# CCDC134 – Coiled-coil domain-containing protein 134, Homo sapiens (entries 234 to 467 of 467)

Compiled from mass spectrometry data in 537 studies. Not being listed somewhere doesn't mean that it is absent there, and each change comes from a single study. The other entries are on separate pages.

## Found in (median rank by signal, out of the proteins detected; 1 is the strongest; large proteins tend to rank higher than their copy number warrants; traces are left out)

- DAOY cells [#3400 of 5900 (2 studies, 3300 to 3500)]
- 293T cells (Homo sapiens with Severe acute respiratory syndrome coronavirus 2) [#3900 of 7600 (1 study)]
- BT40 cells [#3000 of 4600 (1 study)]
- JJN-3 cells [#4100 of 8400 (1 study)]
- iPSC-derived astrocytes [#3700 of 6900 (3 studies, 2600 to 4700)]
- peripheral blood leukemia cells [#3400 of 5700 (2 studies, 3200 to 3500)]
- A673 cells [#3600 of 6300 (1 study)]
- foreskin fibroblasts [#3100 of 4800 (1 study)]
- renal proximal tubular epithelial cells (Homo sapiens with BK polyomavirus) [#3900 of 7500 (1 study)]
- retinal pigment epithelium [#3800 of 7100 (1 study)]
- MUTZ-3 cells [#2900 of 4200 (1 study)]
- enteroids [#3600 of 6300 (1 study)]
- AML cells [#3500 of 6000 (3 studies, 2400 to 3800)]
- RC-K8 cells [#4000 of 7800 (1 study)]
- dermal fibroblasts [#3700 of 6400 (3 studies, 3600 to 4100)]
- telencephalic organoids [#3500 of 5900 (1 study)]
- iPSC-derived cortical neurons [#3100 of 4600 (1 study)]
- HT-1080 cells [#3700 of 6600 (2 studies, 3400 to 4100)]
- A-498 cells [#4000 of 7400 (1 study)]
- OVCAR-3 cells [#4300 of 8700 (2 studies, 4000 to 4600)]
- ME-1 cells [#3500 of 5800 (1 study)]
- renal proximal tubular epithelial cells [#4000 of 7500 (1 study)]
- pleura [#3500 of 5500 (1 study)]
- valve interstitial cells [#4100 of 7600 (1 study)]
- Caco-2 cells (Homo sapiens with Severe acute respiratory syndrome coronavirus 2) [#3400 of 5100 (4 studies, 2500 to 3800)]
- U-87 MG cells [#4200 of 7900 (2 studies, 3200 to 5100)]
- GP2d cells [#3700 of 6200 (1 study)]
- NT2-D1 cells [#3300 of 4800 (1 study)]
- HaCaT cells [#4300 of 8400 (3 studies, 3700 to 4900)]
- MM.1S cells [#3900 of 6900 (4 studies, 3700 to 4000)]
- A375 cells [#3800 of 6500 (8 studies, middle half 3300 to 4200)]
- NB4 cells [#3700 of 6000 (1 study)]
- naive T cells [#3500 of 5400 (1 study)]
- hESC-derived organoids [#4000 of 7200 (1 study)]
- iPSC-derived neurons [#3900 of 6900 (5 studies, 2700 to 4600)]
- A549 cells [#4300 of 8000 (8 studies, middle half 4100 to 4600)]
- OECM-1 cells [#3900 of 6700 (1 study)]
- SH-SY5Y cells [#4500 of 9000 (6 studies, 3600 to 5800)]
- skin fibroblasts [#4100 of 7300 (2 studies, 2800 to 5400)]
- monocyte-derived macrophages [#3700 of 5900 (3 studies, 2400 to 3700)]
- EGI-1 cells [#3600 of 5800 (1 study)]
- U937 cells [#4000 of 6800 (2 studies, 3800 to 4100)]
- MDA-MB-231 cells [#3900 of 6500 (12 studies, middle half 3700 to 4600)]
- brain organoids (Homo sapiens with Oropouche virus) [#3500 of 5200 (1 study)]
- MDA-MB-468 cells [#3900 of 6700 (3 studies, 2700 to 4600)]
- D283 Med cells [#4700 of 9600 (1 study)]
- HUVEC-CS cells [#3700 of 5900 (1 study)]
- bone marrow plasma cells [#3700 of 5900 (1 study)]
- PL-21 cells [#3700 of 5700 (1 study)]
- choroid plexus organoids [#3900 of 6300 (1 study)]
- MDA-MB-231-LM2 cells [#3600 of 5600 (1 study)]
- ovarian tumor [#4200 of 7300 (3 studies, 3600 to 5000)]
- KG-1 cells [#3800 of 6000 (1 study)]
- LNCaP AI cells [#4000 of 6700 (1 study)]
- iPSC-derived endothelial cells [#4000 of 6700 (1 study)]
- OE33 cells [#3600 of 5500 (1 study)]
- QBI-293 cells [#4100 of 7000 (1 study)]
- induced neurons [#4300 of 7600 (3 studies, 2300 to 4400)]
- intestinal organoid monolayers (Homo sapiens with microbial community) [#3900 of 6300 (1 study)]
- articular chondrocytes [#4200 of 7200 (1 study)]
- PC-3 cells [#4300 of 7500 (5 studies, 3300 to 5000)]
- SNU-423 cells [#4000 of 6600 (1 study)]
- GAMG cells [#4100 of 7000 (2 studies, 3900 to 4400)]
- LX-2 cells [#4200 of 7300 (2 studies, 3500 to 5000)]
- TT cells [#4500 of 8100 (1 study)]
- bronchial epithelial cells (Homo sapiens with Severe acute respiratory syndrome coronavirus 2) [#3700 of 5400 (1 study)]
- Kasumi-1 cells [#3900 of 5900 (1 study)]
- U1 cells (Homo sapiens with Human immunodeficiency virus 1) [#4000 of 6400 (1 study)]
- OCI-AML2 cells [#3900 of 6100 (1 study)]
- iPSC-derived neural cells [#4600 of 8300 (1 study)]
- SK-N-BE(2) cells (Homo sapiens with Human alphaherpesvirus 3) [#3800 of 5600 (1 study)]
- BLM cells [#4400 of 7700 (1 study)]
- AsPC-1 cells [#4100 of 6700 (1 study)]
- hTERT RPE-1 cells [#4500 of 7800 (2 studies, 4300 to 4600)]
- lentoid bodies [#4700 of 8700 (1 study)]
- pancreas [#4000 of 6200 (1 study)]
- DKFZ-BT66 cells [#3900 of 5700 (1 study)]
- A549-ACE2 cells [#3900 of 5700 (2 studies, 3400 to 4400)]
- EOL-1 cells [#3900 of 5900 (1 study)]
- SD-1 cells [#3900 of 5700 (1 study)]
- umbilical vein endothelial cells [#3900 of 5900 (3 studies, 3600 to 4100)]
- K029A cells [#4100 of 6300 (1 study)]
- JeKo-1 cells [#3800 of 5500 (1 study)]
- SK-MEL-147 cells [#4600 of 8000 (1 study)]
- Ewing sarcoma cells [#4400 of 7300 (1 study)]
- RCC4 cells [#4100 of 6300 (1 study)]
- UT-7 cells [#4000 of 5900 (1 study)]
- A549-ACE2 cells (Homo sapiens with Severe acute respiratory syndrome coronavirus 2) [#4000 of 5700 (2 studies, 3500 to 4400)]
- SKM-1 cells [#4100 of 6000 (1 study)]
- A375R cells [#3900 of 5600 (1 study)]
- iPSC-derived retinal pigment epithelium [#4600 of 7600 (1 study)]
- OCI-AML5 cells [#4100 of 5900 (1 study)]
- A549 cells (Homo sapiens with Simian adenovirus Y25 with Severe acute respiratory syndrome coronavirus 2) [#4200 of 6400 (1 study)]
- kidney tubular epithelial cells [#5100 of 9200 (1 study)]
- cortical organoids [#4100 of 6100 (1 study)]
- breast tumor [#4400 of 6700 (1 study)]
- SW1990 cells [#4500 of 7000 (1 study)]
- LS1034 cells [#4800 of 7900 (1 study)]
- MelJuSo cells [#4400 of 6700 (1 study)]
- urothelial cells (Homo sapiens with BK polyomavirus) [#4700 of 7500 (1 study)]
- ovarian clear cell carcinoma cells [#4200 of 6100 (1 study)]
- hepatic stellate cells [#4300 of 6400 (1 study)]
- HaCaT cells (Homo sapiens with Human alphaherpesvirus 1) [#4400 of 6600 (1 study)]
- endothelial colony forming cells [#5000 of 8300 (1 study)]
- mesangial cells [#4500 of 6800 (1 study)]
- OVCAR-8 cells [#4400 of 6300 (2 studies, 4100 to 4600)]
- TIG-3 cells [#4500 of 6700 (1 study)]
- HFFF-TERT fibroblasts (Homo sapiens with human cytomegalovirus) [#4700 of 7300 (1 study)]
- cancer cell lines [#4600 of 6900 (2 studies, 4300 to 4900)]
- jejunal enteroids [#4500 of 6700 (1 study)]
- placenta barrier model [#4700 of 7200 (1 study)]
- urothelial cells [#4800 of 7500 (1 study)]
- head and neck squamous cell carcinoma tumor [#5300 of 9200 (1 study)]
- kidney [#4500 of 6400 (1 study)]
- cultured breast cell line [#4800 of 6900 (1 study)]
- colon organoids [#5000 of 7500 (1 study)]
- NCI-H1568 cells [#4900 of 7200 (1 study)]
- lung [#5800 of 9800 (2 studies, 5100 to 6500)]
- iPSC-derived astrocytes (Homo sapiens with JC polyomavirus) [#5200 of 7600 (1 study)]
- medulloblastoma [#5200 of 7700 (2 studies, 4900 to 5600)]
- RKO cells [#5200 of 7400 (1 study)]
- PSN1 cells [#5800 of 8900 (1 study)]
- medulloblastoma tumor [#5700 of 8300 (1 study)]
- NCI-H660 cells [#6300 of 9500 (1 study)]
- colorectal tumor [#6600 of 10000 (1 study)]

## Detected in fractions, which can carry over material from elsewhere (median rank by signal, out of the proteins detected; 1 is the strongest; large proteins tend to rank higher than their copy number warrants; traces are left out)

- HEK293T cells, REEP5-positive ER membrane vesicles [#260 of 3700 (1 study)]
- HEK293T cells, SEC61b-positive ER membrane vesicles [#410 of 1700 (1 study)]
- HEK293 cells, mitochondria [#850 of 7000 (2 studies, 780 to 920)]
- A549 cells, early endosomes (Homo sapiens with Influenza A virus) [#1100 of 7400 (1 study)]
- Kelly cells, plasma membrane [#820 of 3400 (1 study)]
- P493-6 cells, membranes [#810 of 2700 (1 study)]
- metastatic melanoma tissue, extracellular vesicles [#1200 of 6000 (1 study)]
- HEK293T cells, microsomes [#1300 of 6400 (1 study)]
- SK-N-BE(2)-C cells, plasma membrane [#1200 of 4900 (1 study)]
- IMR-90 cells, soluble fraction [#1400 of 7100 (1 study)]
- neuroblastoma xenograft, plasma membrane [#1300 of 4500 (1 study)]
- glioblastoma cells, mitochondria-associated membranes [#1700 of 7500 (1 study)]
- A549 cells, late endosomes (Homo sapiens with Influenza A virus) [#1800 of 7200 (1 study)]

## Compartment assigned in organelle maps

- endoplasmic reticulum [Flp-In 293 cells, MRC-5 cells, fibroblasts, U2OS cells, HEK293 cells, THP-1 cells, iNeurons, CFBE41o- cells, A549 cells]

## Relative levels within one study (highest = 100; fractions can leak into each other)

- soft tissue cancer cell lines 100, endometrium cancer cell lines 84, bone cancer cell lines 75, liver cancer cell lines 66, down to pleura cancer cell lines 35
- HCC1569 cells 100, HCC70 cells 77, HCC1937 cells 69, BT-549 cells 69, down to LCC2 cells 41
- embryonic stem cells 100, embryoid bodies 84, foreskin fibroblasts 54
- HL-60 cells 100, ME-1 cells 54, THP-1 cells 53, NB4 cells 48, down to RS4;11 cells 20
- SK-MEL-3 cells 100, RPMI-7951 cells 82, G-361 cells 73, SK-MEL-1 cells 57, down to SH-4 cells 41
- ALL-PO cells 100, NALL-1 cells 67, Jurkat cells 61, KARPAS-45 cells 60, down to MOLT-16 cells 34
- induced pluripotent stem cells 100, iPSC-derived endothelial cells 34, HUVEC 15
- Hep3B cells 100, HuH-6 cells 79, Huh7 cells 68, PH5CH hepatocytes 58, down to SNU-182 cells 22
- SK-MEL-2 cells 100, Jurkat cells 34, LPS141 cells 30, A431 cells 26, down to SK-MEL-147 cells 16
- MIA PaCa-2 cells 100, HPAC cells 96, PANC-1 cells 95, Panc 10.05 cells 92, down to SW1990 cells 42
- Jurkat cells 100, LNCaP cells 54, U2OS cells 52, HepG2 cells 48, down to A549 cells 6
- Hep3B cells 100, Huh-6 cells 80, Huh7 cells 68, PH5CH-LTm cells 68, down to SNU-182 cells 22
- IGROV1 cells 100, SK-OV-3 cells 76, JHOC-5 cells 73, KURAMOCHI cells 71, down to NIH:OVCAR-3 cells 27
- NOMO-1 cells 100, K562 cells 51, MOLM-16 cells 50
- fractions of HEK293T cells: REEP5-positive ER membrane vesicles 100, microsomes 15, whole 6
- fractions of HEK293T cells: SEC61b-positive ER membrane vesicles 100, microsomes 19, whole 8
- fractions of MDA-MB-231 cells: large extracellular vesicles 100, motile vesicles 87, blebbisomes 59, small extracellular vesicles 12

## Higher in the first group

- 22Rv1 prostate cancer cells vs benign RWPE-1 cells, both in MEM — human 22Rv1 prostate cancer cells vs human RWPE-1 benign prostate epithelial cells — 2.1-fold (n=3)
- dBET6-resistant vs parental — human A1847 ovarian cancer cells — 1.6-fold (n=4)
- thalidomide-degrader-resistant vs parental — human A1847 ovarian cancer cells — 1.5-fold (n=4)
- adrenocortical tumour vs normal adrenal tissue — adrenal gland tissue from children — 2-fold (n=32)
- SARS-CoV-2 infection vs mock, both vehicle-treated — primary normal human bronchial epithelial cells (NHBE) grown in culture — 1.8-fold (n=6)
- BT-549 triple-negative breast cancer cells vs non-tumorigenic MCF-10A cells — human BT-549 breast cancer cells vs human MCF-10A breast epithelial cells — 12-fold (n=9)
- rosiglitazone vs solvent control — adipocytes differentiated in culture from stromal vascular fraction cells of human subcutaneous adipose tissue — 1.8-fold (n=7)
- 5 µM FRB44 vs untreated — patient-derived GNS166 glioma stem cells cultured as adherent neural stem cell cultures — 1.7-fold (n=4)
- 5 µM FRB56 vs untreated — patient-derived GNS166 glioma stem cells cultured as adherent neural stem cell cultures — 1.7-fold (n=4)
- auxin-induced UPF1 depletion (12 h) vs DMSO — human HCT116 cells with auxin-inducible degron-tagged UPF1 — 1.6-fold (n=3)
- auxin-induced UPF1 depletion (15 h) vs DMSO — human HCT116 cells with auxin-inducible degron-tagged UPF1 — 1.8-fold (n=5)
- auxin-induced UPF1 depletion (18 h) vs DMSO — human HCT116 cells with auxin-inducible degron-tagged UPF1 — 2.2-fold (n=5)
- auxin-induced UPF1 depletion (24 h) vs DMSO — human HCT116 cells with auxin-inducible degron-tagged UPF1 — 2.1-fold (n=4)
- MG132 vs DMSO in complete medium — human HEK293T cells — 1.6-fold (n=4)
- MG132 vs DMSO in cysteine-free medium — human HEK293T cells — 2.4-fold (n=4)
- HCMV infection (72 h) vs mock, in wild-type cells — human HFF-1 foreskin fibroblasts — 2-fold (n=4)
- HCMV infection (48 h) vs mock, in ZAP knockout cells — human HFF-1 foreskin fibroblasts — 1.5-fold (n=4)
- HCMV infection (72 h) vs mock, in ZAP knockout cells — human HFF-1 foreskin fibroblasts — 1.7-fold (n=4)
- narciclasine (24 h) vs DMSO — human HMC3 microglial cells — 1.6-fold (n=3)
- Torin2 (24 h) vs DMSO — human HMC3 microglial cells — 2-fold (n=3)
- ATG12 knockout vs wild type — human H9 embryonic stem cell-derived induced neurons at day 20 of differentiation — 1.3-fold (n=4)
- day 7 of differentiation vs day 0 iPSCs — human Ff-I01 iPSCs differentiated into hepatocyte-like cells in 2D culture — 2.1-fold (n=3)
- day 9 of differentiation vs day 0 iPSCs — human Ff-I01 iPSCs differentiated into hepatocyte-like cells in 2D culture — 1.8-fold (n=3)
- day 11 of differentiation vs day 0 iPSCs — human Ff-I01 iPSCs differentiated into hepatocyte-like cells in 2D culture — 1.4-fold (n=3)
- hepatocellular carcinoma tumor vs matched adjacent non-tumor tissue — liver tissue of hepatocellular carcinoma patients — 3.7-fold (n=8)
- LNCaP prostate cancer cells vs benign RWPE-1 cells, both in MEM — human LNCaP prostate cancer cells vs human RWPE-1 benign prostate epithelial cells — 2.4-fold (n=3)
- doxycycline-induced expanded PABPN1 (Ala16) vs vehicle — cytosolic fraction of human MB135 myoblasts with inducible PABPN1 Ala16 — 1.5-fold (n=3)
- FGF2 (24 h) vs control — human MCF-7 breast cancer cells — quantified only in FGF2 24 h (n=3)
- EZH2 inhibitor vs DMSO — human OCI-Ly18 diffuse large B cell lymphoma cells — 1.6-fold (n=4)
- radioresistant OE33R vs parental radiosensitive OE33P — human OE33 oesophageal adenocarcinoma cells — 1.5-fold (n=4)
- 500 nM brequinar (7 days) vs DMSO — human PaTu-8902 pancreatic cancer cells — 1.7-fold (n=3)
- 5 uM brequinar (7 days) vs DMSO — human PaTu-8902 pancreatic cancer cells — 1.9-fold (n=3)
- 5 uM brequinar (24 h) vs DMSO — human PaTu-8988T pancreatic cancer cells — 1.4-fold (n=3)
- PC3 prostate cancer cells vs benign RWPE-1 cells, both in MEM — human PC3 prostate cancer cells vs human RWPE-1 benign prostate epithelial cells — 1.5-fold (n=3)
- MVA infection (12 h) vs mock-infected (12 h) — PMA-differentiated human THP-1 macrophages — 1.4-fold (n=2)
- MVA infection with cytosine arabinoside (12 h) vs mock-infected (12 h) — PMA-differentiated human THP-1 macrophages — 1.3-fold (n=2)
- DON plus prostratin vs untreated — human U1 promonocytic cells latently infected with HIV-1 — 1.4-fold (n=3)
- CPSF6 knockdown vs non-silencing control, both at 37 °C — human U-2 OS osteosarcoma cells — 2.1-fold (n=4)
- CPSF6 knockdown vs non-silencing control, both at 32 °C — human U-2 OS osteosarcoma cells — 1.9-fold (n=4)
- CPSF6 knockdown vs non-silencing control, both at 39 °C — human U-2 OS osteosarcoma cells — 1.9-fold (n=4)

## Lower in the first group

- dexamethasone (1 µM, 48 h) vs untreated — human A549 lung adenocarcinoma cells — 2.2-fold (n=4)
- TGS1 knockdown vs control shRNA — human acute myeloid leukaemia cells — 1.5-fold (n=3)
- osteogenic induction for 14 days vs growth medium (day 0), mock control cells — human ASC/TERT1 adipose-derived mesenchymal stem cells carrying an empty vector — 1.7-fold (n=3)
- cortical organoids (IDMA medium) vs undifferentiated iPSCs — 10-week cortical organoids differentiated from human induced pluripotent stem cells vs human induced pluripotent stem cells (UCLiOO017-A-1 line) — 2.7-fold (n=3)
- cortical organoids (BrainPhys medium) vs undifferentiated iPSCs — 10-week cortical organoids differentiated from human induced pluripotent stem cells vs human induced pluripotent stem cells (UCLiOO017-A-1 line) — 1.8-fold (n=3)
- embryoid body differentiation vs undifferentiated stem cells — embryoid bodies differentiated from human HS980 embryonic stem cells vs human HS980 embryonic stem cells — 1.5-fold (n=3)
- day 7 of neuronal induction vs undifferentiated iPSCs — human iPSC-derived cells carrying doxycycline-inducible NGN2, cultured feeder-free — 2-fold (n=3)
- iPSC-derived endothelial cells (day 21) vs undifferentiated iPSCs — human iPSC-derived endothelial cells vs human induced pluripotent stem cells — 2.9-fold (n=3)
- day 17 of differentiation vs day 0 — human induced pluripotent stem cells differentiated into keratinocytes in culture — 1.7-fold (n=5)
- day 10 of neuronal differentiation vs undifferentiated iPSCs — human KOLF2.1J iPSCs differentiated into neurons in culture — 1.8-fold (n=5)
- day 14 of neuronal differentiation vs undifferentiated iPSCs — human KOLF2.1J iPSCs differentiated into neurons in culture — 2-fold (n=5)
- day 21 of neuronal differentiation vs undifferentiated iPSCs — human KOLF2.1J iPSCs differentiated into neurons in culture — 2.3-fold (n=5)
- day 28 of neuronal differentiation vs undifferentiated iPSCs — human KOLF2.1J iPSCs differentiated into neurons in culture — 2.2-fold (n=5)
- CDS2 knockout vs control sgRNA — human K562 leukemia cells — 1.8-fold (n=4)
- doxycycline-induced EWSR1-FLI1 knockdown vs untreated — human MHH-ES-1 Ewing sarcoma cells with doxycycline-inducible EWSR1-FLI1 shRNA — 1.7-fold (n=3)
- β-boswellic acid (50 µM, 48 h) vs untreated — human PC-3 prostate cancer cells — 1.6-fold (n=3)
- ZNF217 knockout vs wild type — human RC-K8 lymphoma cell clones — 1.8-fold (n=4)
- 10 µM TBBPA vs DMSO (8 days) — in vitro differentiated human SGBS adipocytes — 2.2-fold (n=4)
- differentiated vs undifferentiated, wild type — human SH-SY5Y neuroblastoma cells — 1.6-fold (n=3)

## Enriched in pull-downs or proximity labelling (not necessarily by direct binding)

- EGFP-MAST1 truncation mast27 pull-down vs EGFP alone — GFP-Trap pull-downs from human HEK293 cells overexpressing EGFP-tagged constructs — quantified only in MAST1 trunc 27 (n=3)
- EGFP-MAST1 truncation mast116 pull-down vs EGFP alone — GFP-Trap pull-downs from human HEK293 cells overexpressing EGFP-tagged constructs — quantified only in MAST1 trunc 116 (n=3)
- EGFP-MAST1 truncation mast168 pull-down vs EGFP alone — GFP-Trap pull-downs from human HEK293 cells overexpressing EGFP-tagged constructs — quantified only in MAST1 trunc 168 (n=3)
- GPER1-APEX2 proximity labelling vs APEX2-NES control — streptavidin pull-downs of biotinylated proteins from human HEK293T cells transiently expressing APEX2 fusion proteins — quantified only in GPER1-APEX2 (n=3)
- GPER1-APEX2 with estradiol vs APEX2-NES control — streptavidin pull-downs of biotinylated proteins from human HEK293T cells transiently expressing APEX2 fusion proteins — quantified only in GPER1-APEX2 + E2 (n=3)
- EMC1-myc (Bpa variants) pull-down vs empty vector control — anti-myc pull-downs from human HEK293T cells — 18-fold (n=4)

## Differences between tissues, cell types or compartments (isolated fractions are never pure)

- late vs early endosomes, infected without amphotericin B — Homo sapiens A549 cells — 1.7-fold lower (n=3)
- membrane/organelle fraction vs cytosol, resting cells — Homo sapiens CD4+ T cells — 3.5-fold higher (n=3)
- FOXJ1-positive vs FOXJ1-negative epithelium — laser-microdissected epithelial cells from human fallopian tube lesions and high-grade serous carcinoma — 1.6-fold higher (n=25)
- foreskin fibroblasts vs H9 embryonic stem cells — Homo sapiens — 1.8-fold lower (n=3)
- nuclear fraction vs cytoplasmic fraction — Homo sapiens HEK293F cells — 2-fold lower (n=4)
- microsomes vs cell lysate — human HEK293T cells expressing cleavable epitope-tagged REEP5 — 2.3-fold higher (n=3)
- microsomes vs cell lysate — human HEK293T cells expressing cleavable epitope-tagged SEC61b — 2-fold higher (n=3)
- HUVECs vs iPSCs — Homo sapiens — 4.7-fold lower (n=3)
- neurites vs somata, wild-type ZNF804A — Homo sapiens iPSC-derived cortical neurons — 3-fold lower (n=5)
- KURAMOCHI vs OVSAHO cells — Homo sapiens — 1.9-fold higher (n=6)
- KURAMOCHI vs NIHOVCAR3 cells — Homo sapiens — 2.4-fold higher (n=6)
- MoVes vs small EVs — extracellular vesicles from human MDA-MB-231 breast cancer cells — 7.8-fold higher (n=3)
- nucleus vs cytosol — human neural stem cells — 1.6-fold higher (n=4)